Sciatic nerve of 4-week-old male mice 14 days after spared nerve injury versus sham surgery (rows 1–312 of 625)

In spared nerve injury, the tibial and common peroneal branches of the sciatic nerve are ligated and cut while the sural branch is spared. Sham-operated mice have the nerve exposed without damage. Sciatic nerves from young male mice were compared two weeks after surgery, when Wallerian degeneration, immune infiltration and repair are under way.

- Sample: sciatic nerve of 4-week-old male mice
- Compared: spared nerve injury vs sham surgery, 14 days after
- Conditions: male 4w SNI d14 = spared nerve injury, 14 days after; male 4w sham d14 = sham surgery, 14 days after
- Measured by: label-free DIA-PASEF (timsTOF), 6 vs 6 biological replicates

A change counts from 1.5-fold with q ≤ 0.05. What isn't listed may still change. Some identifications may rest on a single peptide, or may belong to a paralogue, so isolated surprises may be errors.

Of 6912 proteins compared, 304 were higher and 321 lower in “male 4w SNI d14” than in “male 4w sham d14”.

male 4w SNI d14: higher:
Arg1 [Q61176]: 5.9×, 6/6 agree, q=2e-06; Gap43 [P06837]: 5.7×, 6/6 agree, q=1e-06; Ngp [O08692]: 5.4×, 6/6 agree, q=0.001; Apoe [P08226]: 5.3×, 6/6 agree, q=2e-06; Gpnmb [Q99P91]: 4.3×, 6/6 agree, q=0.0009; S100a9 [P31725]: 4.2×, 6/6 agree, q=0.004; Tnc [Q80YX1]: 4×, 6/6 agree, q=9e-05; Thbs2 [Q03350]: 3.4×, 6/6 agree, q=4e-06; Abca1 [P41233]: 3.2×, 6/6 agree, q=8e-06; Mcm7 [Q61881]: 3.2×, 6/6 agree, q=5e-05; Ear1 [P97426]: 3.1×, 6/6 agree, q=0.01; Mcm6 [P97311]: 3.1×, 6/6 agree, q=0.0005; Lgals3 [P16110]: 3.1×, 6/6 agree, q=1e-05.
Gfra1 [P97785]: 2.9×, 6/6 agree, q=2e-05; Fyb1 [O35601]: 2.9×, 6/6 agree, q=0.004; Mcm4 [P49717]: 2.9×, 6/6 agree, q=3e-05; Egfl8 [Q6GUQ1]: 2.8×, 6/6 agree, q=4e-06; C1qb [P14106]: 2.8×, 6/6 agree, q=5e-05; C1qa [P98086]: 2.8×, 6/6 agree, q=2e-05; Alox15 [P39654]: 2.7×, 6/6 agree, q=0.04; Ctsd [P18242]: 2.7×, 6/6 agree, q=0.0003; Vav1 [P27870]: 2.6×, 6/6 agree, q=2e-05; Pde1c [Q64338]: 2.6×, 6/6 agree, q=2e-05; C1qc [Q02105]: 2.6×, 6/6 agree, q=0.0001; Apod [P51910]: 2.6×, 6/6 agree, q=0.0003; Crym [O54983]: 2.6×, 6/6 agree, q=5e-05.
Klf13 [Q9JJZ6]: 2.5×, 6/6 agree, q=0.001; Hexb [P20060]: 2.5×, 6/6 agree, q=2e-05; Pcna [P17918]: 2.5×, 6/6 agree, q=3e-06; Hmgb2 [P30681]: 2.5×, 6/6 agree, q=2e-05; Slc18a3 [O35304]: 2.4×, 6/6 agree, q=0.001; Aif1 [O70200]: 2.4×, 6/6 agree, q=0.0002; Nasp [Q99MD9]: 2.4×, 6/6 agree, q=2e-05; Hmga1 [P17095]: 2.2×, 6/6 agree, q=0.0001; Tnik [P83510]: 2.2×, 6/6 agree, q=7e-06; Tenm3 [Q9WTS6]: 2.2×, 6/6 agree, q=0.0006; Casp3 [P70677]: 2.2×, 6/6 agree, q=0.0001; Lyz2 [P08905]: 2.2×, 6/6 agree, q=1e-05; Ctss [O70370]: 2.2×, 6/6 agree, q=0.001.
Dnmt1 [P13864]: 2.2×, 6/6 agree, q=2e-05; Soat1 [Q61263]: 2.2×, 6/6 agree, q=3e-05; Cd68 [P31996]: 2.2×, 6/6 agree, q=0.002; Hcls1 [P49710]: 2.1×, 6/6 agree, q=0.0002; Nts [Q9D3P9]: 2.1×, 6/6 agree, q=0.02; Slc30a5 [Q8R4H9]: 2.1×, 3/3 agree, q=0.05; Foxd3 [Q61060]: 2.1×, 6/6 agree, q=0.001; Chil3 [O35744]: 2.1×, 6/6 agree, q=0.03; Serpine2 [Q07235]: 2.1×, 6/6 agree, q=0.0001; Abracl [Q4KML4]: 2.1×, 6/6 agree, q=0.0003; Ugt1a7 [Q6ZQM8]: 2×, 6/6 agree, q=0.001; Ccnd1 [P25322]: 2×, 6/6 agree, q=0.0005; Cdk6 [Q64261]: 2×, 6/6 agree, q=0.0001.
Ptpn6 [P29351]: 2×, 6/6 agree, q=0.001; Fen1 [P39749]: 2×, 6/6 agree, q=8e-06; Serpinb1a [Q9D154]: 2×, 6/6 agree, q=2e-05; Rfc5 [Q9D0F6]: 2×, 6/6 agree, q=0.0002; Zeb2 [Q9R0G7]: 2×, 6/6 agree, q=1e-05; Srxn1 [Q9D975]: 2×, 6/6 agree, q=0.0003; Tle3 [Q08122]: 2×, 6/6 agree, q=2e-05; Csrp2 [P97314]: 2×, 6/6 agree, q=7e-06; Tes [P47226]: 2×, 6/6 agree, q=5e-05; Crabp1 [P62965]: 2×, 6/6 agree, q=0.0004; Lyz1/Lyz2 [P17897]: 2×, 5/5 agree, q=0.01; Rasgrf2 [P70392]: 2×, 6/6 agree, q=0.0004; Ctsc [P97821]: 2×, 6/6 agree, q=4e-05.
Med25 [Q8VCB2]: 2×, 6/6 agree, q=0.0009; Rcc2 [Q8BK67]: 1.9×, 6/6 agree, q=7e-06; Fermt3 [Q8K1B8]: 1.9×, 6/6 agree, q=0.0005; Ctsh [P49935]: 1.9×, 6/6 agree, q=0.003; Ptma [P26350]: 1.9×, 6/6 agree, q=0.001; Ttc17 [E9PVB5]: 1.9×, 4/4 agree, q=0.01; Cthrc1 [Q9D1D6]: 1.9×, 6/6 agree, q=0.002; Arhgap45 [Q3TBD2]: 1.9×, 6/6 agree, q=0.002; Gemin5 [Q8BX17]: 1.9×, 6/6 agree, q=0.004; Ube2e1/Ube2e2/Ube2e3 [P52482]: 1.9×, 6/6 agree, q=0.003; Nedd1 [P33215]: 1.9×, 6/6 agree, q=0.0005; Tnfaip8 [Q921Z5]: 1.9×, 6/6 agree, q=2e-05; Rab3c [P62823]: 1.9×, 6/6 agree, q=0.0004.
Smarca4 [Q3TKT4]: 1.9×, 6/6 agree, q=2e-05; Cacna2d1 [O08532]: 1.9×, 6/6 agree, q=9e-05; Rexo4 [Q6PAQ4]: 1.9×, 6/6 agree, q=0.004; Pycard [Q9EPB4]: 1.9×, 6/6 agree, q=0.001; Lgmn [O89017]: 1.9×, 6/6 agree, q=0.0003; Trabd [Q99JY4]: 1.8×, 5/5 agree, q=0.003; Dhfr [P00375]: 1.8×, 6/6 agree, q=7e-05; Mcam [Q8R2Y2]: 1.8×, 6/6 agree, q=7e-06; Fkbp10 [Q61576]: 1.8×, 6/6 agree, q=0.0005; Ripk3 [Q9QZL0]: 1.8×, 6/6 agree, q=0.005; Dock2 [Q8C3J5]: 1.8×, 6/6 agree, q=0.007; Stmn2 [P55821]: 1.8×, 6/6 agree, q=0.0003; Ppef1 [O35655]: 1.8×, 6/6 agree, q=6e-05.
Nckap1l [Q8K1X4]: 1.8×, 6/6 agree, q=0.0002; Set [Q9EQU5]: 1.8×, 6/6 agree, q=0.0003; Ftl1 [P29391]: 1.8×, 6/6 agree, q=0.02; Ptprc [P06800]: 1.8×, 6/6 agree, q=0.01; Dido1 [Q8C9B9]: 1.8×, 6/6 agree, q=0.0002; Noc2l [Q9WV70]: 1.8×, 6/6 agree, q=0.002; Golm2 [Q6P2L7]: 1.8×, 6/6 agree, q=0.003; Wtap [Q9ER69]: 1.8×, 6/6 agree, q=0.0008; Itgb8 [Q0VBD0]: 1.8×, 6/6 agree, q=0.0004; Notch1/Notch3 [Q01705]: 1.8×, 6/6 agree, q=0.001; Rbks [Q8R1Q9]: 1.8×, 5/5 agree, q=0.02; Trim28 [Q62318]: 1.8×, 6/6 agree, q=8e-05; Jpt1 [P97825]: 1.8×, 6/6 agree, q=0.01.
Dnase2 [P56542]: 1.8×, 6/6 agree, q=0.001; Ear2 [P97425]: 1.8×, 6/6 agree, q=0.04; Cd44 [P15379]: 1.8×, 6/6 agree, q=8e-05; Limd2 [Q8BGB5]: 1.7×, 6/6 agree, q=0.005; Ctsb [P10605]: 1.7×, 6/6 agree, q=0.0003; Ppt2 [O35448]: 1.7×, 6/6 agree, q=0.0002; Rnaseh2b [Q80ZV0]: 1.7×, 6/6 agree, q=0.0005; Mfsd1 [Q9DC37]: 1.7×, 6/6 agree, q=0.002; Hdac1/Hdac2 [O09106]: 1.7×, 6/6 agree, q=0.002; Cd63 [P41731]: 1.7×, 6/6 agree, q=0.0005; Cotl1 [Q9CQI6]: 1.7×, 6/6 agree, q=0.0002; Cybb [Q61093]: 1.7×, 6/6 agree, q=0.007; Anp32b [Q9EST5]: 1.7×, 6/6 agree, q=0.0001.
Cyp2j5/Cyp2j6 [O54749]: 1.7×, 6/6 agree, q=0.01; Tbpl1 [P62340]: 1.7×, 6/6 agree, q=0.0009; Rfc2 [Q9WUK4]: 1.7×, 6/6 agree, q=0.001; Akr1b7/Akr1b8 [P21300]: 1.7×, 6/6 agree, q=0.0005; Maz [P56671]: 1.7×, 4/4 agree, q=0.006; Casp7 [P97864]: 1.7×, 6/6 agree, q=0.009; Anp32e [P97822]: 1.7×, 6/6 agree, q=0.0002; Fcgr1 [P26151]: 1.7×, 6/6 agree, q=0.008; Rbm3 [O89086]: 1.7×, 6/6 agree, q=0.0008; Flrt3 [Q8BGT1]: 1.7×, 6/6 agree, q=0.0004; Dnmt3a [O88508]: 1.7×, 6/6 agree, q=0.0002; Itgb2 [P11835]: 1.7×, 6/6 agree, q=0.03; Ybx1 [P62960]: 1.7×, 6/6 agree, q=0.005.
Riox1 [Q9JJF3]: 1.7×, 5/5 agree, q=0.004; Kpna2 [P52293]: 1.7×, 6/6 agree, q=8e-05; Plek [Q9JHK5]: 1.7×, 6/6 agree, q=0.005; Palm3 [A2TJV2]: 1.7×, 6/6 agree, q=0.0002; Virma [A2AIV2]: 1.7×, 6/6 agree, q=0.01; Syk [P48025]: 1.7×, 6/6 agree, q=0.001; Vgf [Q0VGU4]: 1.7×, 6/6 agree, q=0.0005; Sfpq [Q8VIJ6]: 1.7×, 6/6 agree, q=7e-05; Stab1 [Q8R4Y4]: 1.7×, 6/6 agree, q=0.0001; Myo1f [P70248]: 1.7×, 6/6 agree, q=0.004; Rpl22l1 [Q9D7S7]: 1.7×, 6/6 agree, q=0.0009; U2af1 [Q9D883]: 1.7×, 6/6 agree, q=0.0002; Tubb6 [Q922F4]: 1.7×, 6/6 agree, q=0.0004.
Scarb2 [O35114]: 1.7×, 6/6 agree, q=2e-05; Ccdc9b [A3KGF9]: 1.7×, 4/4 agree, q=0.03; Ccnk [O88874]: 1.7×, 5/5 agree, q=0.01; Sh3bp1 [P55194]: 1.7×, 6/6 agree, q=0.002; Ncf1 [Q09014]: 1.7×, 6/6 agree, q=0.0008; Znf593 [Q9DB42]: 1.7×, 5/5 agree, q=0.01; Crybb3 [Q9JJU9]: 1.7×, 6/6 agree, q=0.04.

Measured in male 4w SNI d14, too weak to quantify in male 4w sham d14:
Ints2 [Q80UK8]: 6/6 replicates; Zfp36l2 [P23949]: 5/6 replicates; Ppan [Q91YU8]: 5/6 replicates; Mcm2 [P97310]: 6/6 replicates; Toe1 [Q9D2E2]: 6/6 replicates; Sirt1 [Q923E4]: 6/6 replicates; Gnl2 [Q99LH1]: 6/6 replicates; Rnaseh2a [Q9CWY8]: 6/6 replicates.

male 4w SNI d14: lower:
Lancl3 [Q8CD19]: 3.2×, 6/6 agree, q=2e-05; Rimkla [Q6PFX8]: 3.1×, 6/6 agree, q=7e-06; Nptx1 [Q62443]: 2.9×, 5/5 agree, q=2e-05; Aacs [Q9D2R0]: 2.8×, 6/6 agree, q=5e-05; Tac1 [P41539]: 2.8×, 2/2 agree, q=0.003; Hmgcs1 [Q8JZK9]: 2.7×, 6/6 agree, q=3e-05; Fdft1 [P53798]: 2.7×, 6/6 agree, q=0.0002; Plekhd1 [B2RPU2]: 2.7×, 2/2 agree, q=0.0002; Calca: 2.6×, 6/6 agree, q=0.0004; Msmo1 [Q9CRA4]: 2.6×, 6/6 agree, q=0.0003; Lss [Q8BLN5]: 2.5×, 6/6 agree, q=0.0001; Slc6a2 [O55192]: 2.5×, 6/6 agree, q=4e-05; Map7d2 [A2AG50]: 2.5×, 6/6 agree, q=5e-05; Frzb [P97401]: 2.4×, 6/6 agree, q=7e-06; Scg2 [Q03517]: 2.4×, 6/6 agree, q=0.0002; Th [P24529]: 2.4×, 6/6 agree, q=8e-05.
Pacsin1 [Q61644]: 2.4×, 6/6 agree, q=2e-05; Oxr1 [Q4KMM3]: 2.3×, 6/6 agree, q=5e-06; Fxyd2 [Q04646]: 2.3×, 6/6 agree, q=0.0009; Cpne4 [Q8BLR2]: 2.3×, 4/4 agree, q=0.0008; Kcna2 [P63141]: 2.3×, 6/6 agree, q=0.0002; Sqle [P52019]: 2.3×, 5/5 agree, q=0.0008; Lgi3 [Q8K406]: 2.3×, 6/6 agree, q=2e-05; Svip [Q3UZP4]: 2.3×, 6/6 agree, q=0.02; Ugt8 [Q64676]: 2.3×, 6/6 agree, q=0.0004; Tm7sf2 [Q71KT5]: 2.3×, 6/6 agree, q=0.0003; Tuba4a [P68368]: 2.2×, 6/6 agree, q=2e-05; Slco3a1 [Q8R3L5]: 2.2×, 2/2 agree, q=0.0008; Macrod2 [Q3UYG8]: 2.2×, 4/4 agree, q=0.0007; Col4a2 [P08122]: 2.1×, 6/6 agree, q=0.01; Fgf1 [P61148]: 2.1×, 6/6 agree, q=8e-05; Chst2 [Q80WV3]: 2.1×, 2/2 agree, q=0.001.
Crygs [O35486]: 2.1×, 3/3 agree, q=0.0007; Dusp15 [Q8R4V2]: 2.1×, 6/6 agree, q=0.0001; Dgki [D3YWQ0]: 2.1×, 6/6 agree, q=0.0003; Clic5 [Q8BXK9]: 2.1×, 2/2 agree, q=0.006; Aldoc [P05063]: 2.1×, 6/6 agree, q=0.0002; Unc13a/Unc13b/Unc13c [Q4KUS2]: 2.1×, 3/3 agree, q=0.002; Ca4 [Q64444]: 2.1×, 6/6 agree, q=0.0005; Entpd3 [Q8BFW6]: 2.1×, 6/6 agree, q=0.0002; Tppp2/Tppp3 [Q0P5Y3]: 2.1×, 6/6 agree, q=0.002; Mfsd2a [Q9DA75]: 2.1×, 3/3 agree, q=0.006; Reep6 [Q9JM62]: 2×, 6/6 agree, q=7e-06; Mboat1 [Q8BH98]: 2×, 5/5 agree, q=0.0005; Paqr6 [Q6TCG5]: 2×, 6/6 agree, q=0.001; Dennd6b/Sbf2 [Q9D9V7]: 2×, 4/4 agree, q=0.0006; Mob3b [Q8VE04]: 2×, 5/5 agree, q=0.008; Ddc [O88533]: 2×, 6/6 agree, q=0.0004.
Dhcr24 [Q8VCH6]: 2×, 6/6 agree, q=0.001; Dync1i1 [O88485]: 2×, 6/6 agree, q=2e-05; Plaat3 [Q8R3U1]: 2×, 6/6 agree, q=0.0002; Plcxd3 [Q8BLJ3]: 2×, 4/4 agree, q=0.0001; Hsd17b7 [O88736]: 2×, 6/6 agree, q=0.0001; Smim1 [P0C8K7]: 2×, 6/6 agree, q=0.0002; Vsnl1 [P62761]: 2×, 6/6 agree, q=0.0002; Fxyd7 [P59648]: 2×, 3/3 agree, q=0.02; Yjefn3 [F6W8I0]: 2×, 6/6 agree, q=0.003; Sh3gl2 [Q62420]: 2×, 6/6 agree, q=5e-05; Ankrd13d [Q6PD24]: 2×, 6/6 agree, q=0.0005; Epn3 [Q91W69]: 2×, 4/4 agree, q=0.02; Vat1l [Q80TB8]: 2×, 6/6 agree, q=8e-05; Tpgs2 [Q66JT5]: 2×, 2/2 agree, q=0.005; Kcnab2 [P62482]: 1.9×, 6/6 agree, q=2e-05; Crispld2 [Q8BZQ2]: 1.9×, 6/6 agree, q=0.0001.
Faim [Q9WUD8]: 1.9×, 6/6 agree, q=0.0002; Hmgcr [Q01237]: 1.9×, 4/4 agree, q=0.0007; Cntfr [O88507]: 1.9×, 6/6 agree, q=0.001; Kcnab1 [P63143]: 1.9×, 6/6 agree, q=5e-05; Serpini1 [O35684]: 1.9×, 5/5 agree, q=0.003; Tuba8 [Q9JJZ2]: 1.9×, 6/6 agree, q=5e-05; Rragb [Q6NTA4]: 1.9×, 6/6 agree, q=0.0009; Trarg1 [Q8C838]: 1.9×, 6/6 agree, q=2e-05; Arhgap25 [Q8BYW1]: 1.9×, 6/6 agree, q=0.005; Pcp4l1 [Q6W8Q3]: 1.9×, 6/6 agree, q=0.002; Vamp1 [Q62442]: 1.9×, 6/6 agree, q=0.001; Phf24 [Q80TL4]: 1.9×, 6/6 agree, q=0.0007; Mal2 [Q8BI08]: 1.9×, 3/3 agree, q=0.03; Prepl [Q8C167]: 1.9×, 6/6 agree, q=0.0001; Fa2h [Q5MPP0]: 1.9×, 6/6 agree, q=0.0005; Tmbim1 [Q8BJZ3]: 1.9×, 6/6 agree, q=0.01.
Bcas1 [Q80YN3]: 1.9×, 6/6 agree, q=0.008; Lpcat4 [Q6NVG1]: 1.9×, 4/4 agree, q=0.0007; Idi1 [P58044]: 1.9×, 6/6 agree, q=0.0005; Arhgap30/Arhgap31 [Q640N3]: 1.9×, 5/5 agree, q=0.001; Cyb5r2 [Q3KNK3]: 1.9×, 6/6 agree, q=0.0001; Elovl7 [Q9D2Y9]: 1.9×, 2/2 agree, q=0.03; Nkain2 [Q4PNJ2]: 1.9×, 5/5 agree, q=0.003; Cyp51a1 [Q8K0C4]: 1.9×, 6/6 agree, q=0.0004; Tmem40 [Q4FJU9]: 1.9×, 6/6 agree, q=0.004; Prkar2b [P31324]: 1.9×, 6/6 agree, q=2e-05; Mpz [P27573]: 1.8×, 6/6 agree, q=0.001; Slc2a1 [P17809]: 1.8×, 6/6 agree, q=0.001; Elovl6 [Q920L5]: 1.8×, 5/5 agree, q=0.02; Gpm6a [P35802]: 1.8×, 6/6 agree, q=0.005; Igfbp6 [P47880]: 1.8×, 6/6 agree, q=8e-05; Cmtm5 [Q9D6G9]: 1.8×, 6/6 agree, q=0.0001.
Col4a1 [P02463]: 1.8×, 5/6 agree, q=0.02; Thrsp [Q62264]: 1.8×, 6/6 agree, q=0.04; Pnkd [Q69ZP3]: 1.8×, 6/6 agree, q=0.002; Ptprn [Q60673]: 1.8×, 6/6 agree, q=0.0002; Gjb1 [P28230]: 1.8×, 6/6 agree, q=0.002; Prkg1 [P0C605]: 1.8×, 6/6 agree, q=2e-05; Ubl3 [Q9Z2M6]: 1.8×, 6/6 agree, q=0.0002; Tesc [Q9JKL5]: 1.8×, 6/6 agree, q=0.0006; Fkbp1b [Q9Z2I2]: 1.8×, 6/6 agree, q=0.0001; Acp3 [Q8CE08]: 1.8×, 4/4 agree, q=0.003; Faah [O08914]: 1.8×, 6/6 agree, q=0.0002; Cldn19 [Q9ET38]: 1.8×, 6/6 agree, q=0.002; Cd9 [P40240]: 1.8×, 6/6 agree, q=0.0008; Gpt [Q8QZR5]: 1.8×, 6/6 agree, q=0.002; Tdrp [Q8C5P7]: 1.8×, 5/5 agree, q=0.002; Calhm5 [Q8R100]: 1.8×, 6/6 agree, q=5e-05.
Echdc1 [Q9D9V3]: 1.8×, 6/6 agree, q=8e-05; Hecw1 [Q8K4P8]: 1.8×, 4/4 agree, q=0.0008; Scin [Q60604]: 1.8×, 6/6 agree, q=0.0005; Mpv17 [P19258]: 1.8×, 6/6 agree, q=0.003; Aif1l [Q9EQX4]: 1.8×, 6/6 agree, q=0.001; Sult1a1 [P52840]: 1.8×, 6/6 agree, q=0.0002; Dhcr7 [O88455]: 1.8×, 6/6 agree, q=0.001; Cyp2e1 [Q05421]: 1.8×, 5/6 agree, q=0.02; Olfm1 [O88998]: 1.8×, 6/6 agree, q=0.001; Stxbp6 [Q8R3T5]: 1.8×, 6/6 agree, q=0.0006; Aox2 [Q5SGK3]: 1.8×, 4/4 agree, q=0.0009; Map1a/Map1b [Q9QYR6]: 1.8×, 6/6 agree, q=0.0004; Zc2hc1a [Q8BJH1]: 1.8×, 6/6 agree, q=0.001; Slc36a2 [Q8BHK3]: 1.8×, 6/6 agree, q=0.0007; Prxl2a [Q9CYH2]: 1.7×, 6/6 agree, q=2e-05; Tmem229a [B9EJI9]: 1.7×, 4/4 agree, q=0.01.
Hecw2 [Q6I6G8]: 1.7×, 5/5 agree, q=0.0006; Fdps [Q920E5]: 1.7×, 6/6 agree, q=0.0001; Depdc5 [P61460]: 1.7×, 4/4 agree, q=0.01; Osbpl3 [Q9DBS9]: 1.7×, 6/6 agree, q=2e-05; Eepd1 [Q3TGW2]: 1.7×, 6/6 agree, q=5e-05; Hpcal4/Vsnl1 [Q8BGZ1]: 1.7×, 6/6 agree, q=0.0003; Ctnna3 [Q65CL1]: 1.7×, 6/6 agree, q=0.0007; Lox [P28301]: 1.7×, 6/6 agree, q=0.001; Chdh [Q8BJ64]: 1.7×, 6/6 agree, q=0.0003; Baiap2l1 [Q9DBJ3]: 1.7×, 4/4 agree, q=0.02; Tsc22d3 [Q9Z2S7]: 1.7×, 4/4 agree, q=0.01; Pcyt2 [Q922E4]: 1.7×, 6/6 agree, q=0.0004; Nsdhl [Q9R1J0]: 1.7×, 6/6 agree, q=0.0006; Ccdc3 [Q9D6Y1]: 1.7×, 2/2 agree, q=0.03; Dpp10/Dpp6 [Q6NXK7]: 1.7×, 5/5 agree, q=0.0009; Bcl2l2 [P70345]: 1.7×, 6/6 agree, q=0.0004.
Fbxl16 [A2RT62]: 1.7×, 3/3 agree, q=0.01; Dynlt3 [P56387]: 1.7×, 6/6 agree, q=0.0005; Nrn1 [Q8CFV4]: 1.7×, 5/5 agree, q=0.01; Adam11 [Q9R1V4]: 1.7×, 6/6 agree, q=0.002; Pllp [Q9DCU2]: 1.7×, 6/6 agree, q=0.001; Hsd17b12 [O70503]: 1.7×, 6/6 agree, q=0.0002; Tubb3/Tubb4a/Tubb4b/… [Q9ERD7]: 1.7×, 6/6 agree, q=0.001.

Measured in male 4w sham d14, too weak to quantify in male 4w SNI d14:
Ache [P21836]: 6/6 replicates; Rph3a [P47708]: 6/6 replicates; Grid2ip [Q0QWG9]: 6/6 replicates.

Macrophage and complement proteins (Apoe, Gpnmb, Lgals3, C1q subunits, cathepsin D) and neutrophil and eosinophil granule proteins rise. So do DNA replication licensing factors and PCNA, pointing to cell proliferation. Noradrenergic and peptidergic axon proteins such as tyrosine hydroxylase, the noradrenaline transporter, substance P precursor and secretogranin-2 fall, along with cholesterol-synthesis enzymes, consistent with axon loss and reduced myelin synthesis. Sham surgery itself causes a wound response, so part of the early change can also appear in sham-operated nerves.